== Zinc finger protein 7 (ZNF7), Homo sapiens ==

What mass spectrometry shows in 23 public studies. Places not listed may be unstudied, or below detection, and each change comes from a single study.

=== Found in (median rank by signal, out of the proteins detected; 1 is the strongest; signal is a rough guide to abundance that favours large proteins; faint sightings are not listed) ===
- MO3.13 cells  rank 1300 of 2000 (1 study)
- germinal vesicle oocytes  rank 3000 of 6000 (1 study)
- 2-cell embryo  rank 3100 of 6100 (1 study)
- SK-MEL-28 cells  rank 4400 of 11000 (1 study)
- D283 Med cells  rank 4200 of 9600 (1 study)
- A673 cells  rank 3500 of 6300 (1 study)
- RKO cells  rank 3400 of 5200 (1 study)
- MRC-5 cells (Homo sapiens with Simian adenovirus Y25 with Severe acute respiratory syndrome coronavirus 2)  rank 4100 of 5900 (1 study)
- MRC-5 cells  rank 4100 of 5900 (1 study)
- HCT116 cells  rank 5500 of 11000 (1 study)
- Merkel cell carcinoma xenograft tumor (Homo sapiens with Mus musculus)  rank 5600 of 11000 (1 study)
- MEL202 R625G-DEG cells  rank 5100 of 7900 (1 study)
- HEK293 cells  rank 6500 of 11000 (1 study)
- 1321N1 cells  rank 7000 of 11000 (1 study)
- LS180 cells  rank 7100 of 11000 (1 study)
- MDA-MB-468 cells  rank 7400 of 11000 (1 study)

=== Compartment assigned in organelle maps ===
- high-density nucleosol, including ribosome  HCC827 cells, MCF7 cells, NCI-H322 cells, U251 cells
- nucleus  NCI-H1975 cells, HEK293 cells

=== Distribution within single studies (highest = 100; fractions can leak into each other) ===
- HCC1419 cells 100, HCC1143 cells 41, MCF7 cells 40, CAL-51 cells 28, down to HCC38 cells 19

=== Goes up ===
- cultured human cells (FamC set) | Torin vs DMSO | 1.4-fold (n=4)
- embryoid bodies differentiated from human HS980 embryonic stem cells vs human HS980 embryonic stem cells | embryoid body differentiation vs undifferentiated stem cells | 1.4-fold (n=3)
- human HCT-116 colon cancer cells | CB039 (24 h) vs DMSO | 1.9-fold (n=4)

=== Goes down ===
- induced hepatocytes differentiated from human iPSCs in culture vs human induced pluripotent stem cells | induced hepatocytes vs iPSCs, both control | 3.9-fold (n=5)
- human MCF7 breast cancer cells | long-term estrogen-deprived (LTED) vs parental, both serum-starved and unstimulated | 2.2-fold (n=3)

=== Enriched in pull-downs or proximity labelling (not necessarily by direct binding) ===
- engineered vascular tissues (fibrin-based 3D hydrogels) from primary human aortic smooth muscle cells, deglycosylated | guanidine-extracted ECM-enriched fraction vs tissue lysis buffer soluble fraction | quantified only in GuHCl ECM (n=7)
- anti-FLAG pull-downs from human HEK293T cells | FLAG-SCRIB pull-down vs control pull-down | quantified only in SCRIB bait (n=9)
- anti-HA immunoprecipitates from thymidine-synchronized S-phase human MV4-11 cells | HA-AURORA A pull-down vs empty vector control | quantified only in AURKA bait (n=2)
- streptavidin pull-downs of biotinylated proteins from human RKO cells expressing TurboID-TRIM52 vs streptavidin pull-downs of biotinylated proteins from human RKO cells expressing TurboID-EGFP | TurboID-TRIM52 pull-down vs TurboID-EGFP pull-down, both with epoxomicin | 2.9-fold (n=3)
- Ni-NTA pull-downs of RNF4-TULIP2 constructs from human U2OS cells | RNF4-TULIP2 pull-down vs RNF4-TULIP2-ΔGG pull-down | quantified only in RNF4-TULIP2 (n=2)